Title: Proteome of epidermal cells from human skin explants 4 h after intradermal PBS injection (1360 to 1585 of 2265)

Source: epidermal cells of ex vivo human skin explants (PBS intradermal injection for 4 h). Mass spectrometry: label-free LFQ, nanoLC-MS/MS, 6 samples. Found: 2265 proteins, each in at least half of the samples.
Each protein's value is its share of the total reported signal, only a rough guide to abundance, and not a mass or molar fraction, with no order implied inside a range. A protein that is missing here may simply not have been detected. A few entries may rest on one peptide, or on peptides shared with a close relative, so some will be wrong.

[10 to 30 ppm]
Palmitoyl-protein thioesterase ABHD10, mitochondrial (ABHD10); Alkaline ceramidase 1 (ACER1); Apoptotic chromatin condensation inducer in the nucleus (ACIN1); Acyl-coenzyme A thioesterase 9, mitochondrial (ACOT9); Gamma-adducin (ADD3); ADP-ribosylhydrolase ARH3 (ADPRS); Mitochondrial inner membrane m-AAA protease component AFG3L2 (AFG3L2); Polyunsaturated fatty acid 5-lipoxygenase (ALOX5); Hydroperoxide isomerase ALOXE3 (ALOXE3); Ankyrin repeat domain-containing protein 17 (ANKRD17); Ankyrin repeat domain-containing protein 22 (ANKRD22); Acidic leucine-rich nuclear phosphoprotein 32 family member E (ANP32E); Annexin A9 (ANXA9); RNA helicase aquarius (AQR); Actin-related protein 2/3 complex subunit 3 (ARPC3); Actin-related protein 2/3 complex subunit 5-like protein (ARPC5L); Bifunctional purine biosynthesis protein ATIC (ATIC); V-type proton ATPase 116 kDa subunit a 1 (ATP6V0A1); V-type proton ATPase subunit d 1 (ATP6V0D1); V-type proton ATPase subunit E 1 (ATP6V1E1); V-type proton ATPase subunit H (ATP6V1H); Zinc-alpha-2-glycoprotein (AZGP1); B-cell receptor-associated protein 31 (BCAP31); Mitochondrial chaperone BCS1 (BCS1L); BolA-like protein 2 (BOLA2); Complement C3 (C3); Calpain small subunit 2 (CAPNS2); F-actin-uncapping protein LRRC16A (CARMIL1).
Caveolin-2 (CAV2); Coiled-coil domain-containing protein 146 (CCDC146); CD9 antigen (CD9); Serine/threonine-protein kinase MRCK gamma (CDC42BPG); Cell division cycle 5-like protein (CDC5L); Cyclin-dependent kinase 6 (CDK6); Cocaine esterase (CES2); MICOS complex subunit MIC19 (CHCHD3); Protein cholesin (CHLSN); Charged multivesicular body protein 4b (CHMP4B); Clusterin (CLU); UMP-CMP kinase (CMPK1); CCR4-NOT transcription complex subunit 3 (CNOT3); Procollagen galactosyltransferase 1 (COLGALT1); COMM domain-containing protein 3 (COMMD3); COP9 signalosome complex subunit 2 (COPS2); Carboxypeptidase Q (CPQ); Protein cereblon (CRBN); Quinone oxidoreductase (CRYZ); Casein kinase II subunit beta (CSNK2B); Copper homeostasis protein cutC homolog (CUTC); Ultra-long-chain fatty acid omega-hydroxylase (CYP4F22); Serine/threonine-protein kinase DCLK1 (DCLK1); Probable ATP-dependent RNA helicase DDX27 (DDX27); Diablo IAP-binding mitochondrial protein (DIABLO); Exosome complex exonuclease RRP44 (DIS3); H/ACA ribonucleoprotein complex subunit DKC1 (DKC1); Dihydrolipoyl dehydrogenase, mitochondrial (DLD).
DnaJ homolog subfamily B member 12 (DNAJB12); DnaJ homolog subfamily B member 2 (DNAJB2); Dynamin-2 (DNM2); Dipeptidyl peptidase 4 (DPP4); Thymidylate kinase (DTYMK); Dual oxidase 1 (DUOX1/DUOX2); EF-hand domain-containing protein D2 (EFHD2); EH domain-containing protein 2 (EHD2); Eukaryotic translation initiation factor 4 gamma 2 (EIF4G2); Epoxide hydrolase 1 (EPHX1); Erlin-2 (ERLIN2/ERLIN1); S-formylglutathione hydrolase (ESD); Epithelial splicing regulatory protein 1 (ESRP1); Exocyst complex component 2 (EXOC2); Exocyst complex component 4 (EXOC4); Exosome complex component RRP4 (EXOSC2); Exosome complex component RRP41 (EXOSC4); Fatty acid-binding protein, adipocyte (FABP4/PMP2); Phenylalanine--tRNA ligase alpha subunit (FARSA); F-box only protein 22 (FBXO22); Low affinity immunoglobulin gamma Fc region receptor II-b (FCGR2B/FCGR2C); FERM domain-containing protein 6 (FRMD6); FERM domain-containing protein 8 (FRMD8/FRMD8P1); GTPase-activating protein and VPS9 domain-containing protein 1 (GAPVD1); GRB10-interacting GYF protein 2 (GIGYF2); Golgi integral membrane protein 4 (GOLIM4); GSK3B-interacting protein (GSKIP); Eukaryotic peptide chain release factor GTP-binding subunit ERF3A (GSPT1/GSPT2).
Glutathione S-transferase Mu 2 (GSTM2); Histone H3.2 (H3C15/H3-4/H3-3A/…); Holocytochrome c-type synthase (HCCS); 5'-deoxynucleotidase HDDC2 (HDDC2); E3 ubiquitin-protein ligase HECTD3 (HECTD3); Huntingtin-interacting protein 1-related protein (HIP1R); HLA class II histocompatibility antigen, DQ beta 1 chain (HLA-DQB1/HLA-DQB2); HLA class II histocompatibility antigen, DRB1 beta chain (HLA-DRB1); Heterogeneous nuclear ribonucleoprotein A/B (HNRNPAB); Heterochromatin protein 1-binding protein 3 (HP1BP3); Histidine-rich glycoprotein (HRG); ICOS ligand (ICOSLG); Immunoglobulin-binding protein 1 (IGBP1); Immunoglobulin kappa constant (IGKC); Immunoglobulin superfamily member 3 (IGSF3); Interleukin-18 (IL18); Interleukin-1 receptor accessory protein (IL1RAP); Probable E3 ubiquitin-protein ligase IRF2BPL (IRF2BPL/IRF2BP2); Integrin alpha-3 (ITGA3); Inositol 1,4,5-trisphosphate-gated calcium channel ITPR2 (ITPR2); Protein KRI1 homolog (KRI1); L-2-hydroxyglutarate dehydrogenase, mitochondrial (L2HGDH); Ragulator complex protein LAMTOR1 (LAMTOR1); Lethal(2) giant larvae protein homolog 1 (LLGL1); Protein mago nashi homolog (MAGOH); Amine oxidase [flavin-containing] B (MAOB); Methionine adenosyltransferase 2 subunit beta (MAT2B); Acyl-coenzyme A thioesterase MBLAC2 (MBLAC2).
DNA replication licensing factor MCM2 (MCM2); DNA replication licensing factor MCM6 (MCM6); Methionine aminopeptidase 1 (METAP1); Protein MON2 homolog (MON2); Myeloperoxidase (MPO); Myosin phosphatase Rho-interacting protein (MPRIP); Mas-related G-protein coupled receptor member F (MRGPRF); Myosin-10 (MYH10); Nck-associated protein 1 (NCKAP1); NADH dehydrogenase [ubiquinone] 1 beta subcomplex subunit 5, mitochondrial (NDUFB5); E3 ubiquitin-protein ligase NEDD4 (NEDD4); Negative elongation factor B (NELFB); NFU1 iron-sulfur cluster scaffold homolog, mitochondrial (NFU1); NIF3-like protein 1 (NIF3L1); Nurim (NRM); Nucleobindin-2 (NUCB2); Acyl-coenzyme A diphosphatase NUDT19 (NUDT19); OCIA domain-containing protein 1 (OCIAD1); Alpha-1-acid glycoprotein 2 (ORM2); Proline-, glutamic acid- and leucine-rich protein 1 (PELP1); Phosphatidylinositol-binding clathrin assembly protein (PICALM/SNAP91); Phosphatidylinositol 5-phosphate 4-kinase type-2 gamma (PIP4K2C); Phospholipase A-2-activating protein (PLAA); Multifunctional procollagen lysine hydroxylase and glycosyltransferase LH3 (PLOD3); Phospholipid scramblase 1 (PLSCR1); Phosphomannomutase 2 (PMM2/PMM1); Protein O-glucosyltransferase 3 (POGLUT3); DNA-directed RNA polymerase II subunit RPB1 (POLR2A).
Inorganic pyrophosphatase 2, mitochondrial (PPA2); Protein phosphatase 1B (PPM1B); Protein phosphatase 1F (PPM1F); Protein phosphatase 1G (PPM1G); Serine/threonine-protein phosphatase 2A 56 kDa regulatory subunit delta isoform (PPP2R5D); Palmitoyl-protein thioesterase 1 (PPT1); U4/U6 small nuclear ribonucleoprotein Prp4 (PRPF4); Pre-mRNA-processing factor 6 (PRPF6); 26S proteasome non-ATPase regulatory subunit 14 (PSMD14); Prostaglandin reductase 3 (PTGR3); Protein-tyrosine kinase 6 (PTK6); Tyrosine-protein phosphatase non-receptor type 12 (PTPN12); Glycogen phosphorylase, liver form (PYGL); Ras-related protein Rab-18 (RAB18); Geranylgeranyl transferase type-2 subunit alpha (RABGGTA); Ran-specific GTPase-activating protein (RANBP1); E3 SUMO-protein ligase RanBP2 (RANBP2/RGPD4/RGPD3/…); RNA-binding motif protein, X chromosome (RBMX/RBMXL2/RBMXL1/…); Retinol dehydrogenase 11 (RDH11); Reticulophagy regulator 2 (RETREG2); Rho-related GTP-binding protein RhoG (RHOG); E3 ubiquitin-protein ligase RNF126 (RNF126); E3 ubiquitin-protein ligase BRE1A (RNF20/RNF40); Large ribosomal subunit protein uL1 (RPL10A); Large ribosomal subunit protein eL27 (RPL27); Small ribosomal subunit protein eS10 (RPS10); Ras-related GTP-binding protein C (RRAGC/RRAGD); Ras-related protein R-Ras (RRAS).
Ribosomal L1 domain-containing protein 1 (RSL1D1); Rhotekin (RTKN); RUN and FYVE domain-containing protein 1 (RUFY1); Protein S100-A4 (S100A4); Deoxynucleoside triphosphate triphosphohydrolase SAMHD1 (SAMHD1); Sorting and assembly machinery component 50 homolog (SAMM50); Small COPII coat GTPase SAR1A (SAR1A); SAP domain-containing ribonucleoprotein (SARNP); Sec1 family domain-containing protein 1 (SCFD1); Secernin-2 (SCRN2); Protein transport protein Sec24C (SEC24C); Septin-7 (SEPTIN7); Sedoheptulokinase (SHPK); NAD-dependent protein deacetylase sirtuin-2 (SIRT2); STE20-like serine/threonine-protein kinase (SLK); Mothers against decapentaplegic homolog 3 (SMAD3/SMAD2/SMAD9); Beta-2-syntrophin (SNTB2); NHP2-like protein 1 (SNU13); Sorting nexin-12 (SNX12); Sorting nexin-21 (SNX21); Sepiapterin reductase (SPR); Spectrin beta chain, erythrocytic (SPTB); Serine palmitoyltransferase 1 (SPTLC1); FACT complex subunit SSRP1 (SSRP1); Stabilin-1 (STAB1); Syntaxin-binding protein 2 (STXBP2); Succinate--CoA ligase [ADP-forming] subunit beta, mitochondrial (SUCLA2); Heterogeneous nuclear ribonucleoprotein Q (SYNCRIP).
Transcription elongation regulator 1 (TCERG1); Thrombospondin-4 (THBS4); Thimet oligopeptidase (THOP1); Nucleolysin TIAR (TIAL1/TIA1); Transmembrane emp24 domain-containing protein 10 (TMED10); Transmembrane emp24 domain-containing protein 7 (TMED7); Transmembrane protein 11, mitochondrial (TMEM11); Transmembrane protein 45A (TMEM45A); Trafficking protein particle complex subunit 4 (TRAPPC4); Thyroid receptor-interacting protein 11 (TRIP11); Transient receptor potential cation channel subfamily M member 4 (TRPM4); Tetratricopeptide repeat protein 39B (TTC39B); Tubulin beta-2B chain (TUBB2B/TUBB2A); Thioredoxin domain-containing protein 17 (TXNDC17); Thioredoxin-like protein 1 (TXNL1); Ubiquitin-associated protein 2-like (UBAP2L); E3 ubiquitin-protein ligase UBR4 (UBR4); Uridine 5'-monophosphate synthase (UMPS); Cytochrome b-c1 complex subunit 9 (UQCR10); Ubiquitin carboxyl-terminal hydrolase 14 (USP14); Ubiquitin carboxyl-terminal hydrolase 9X (USP9X/USP9Y); Non-selective voltage-gated ion channel VDAC3 (VDAC3); Vacuolar protein sorting-associated protein 52 homolog (VPS52); Vitronectin (VTN); Tryptophan--tRNA ligase, cytoplasmic (WARS1); WD repeat-containing protein 26 (WDR26); WD repeat-containing protein 43 (WDR43); Exportin-1 (XPO1).
Tyrosine--tRNA ligase, cytoplasmic (YARS1); 3'-5' RNA helicase YTHDC2 (YTHDC2).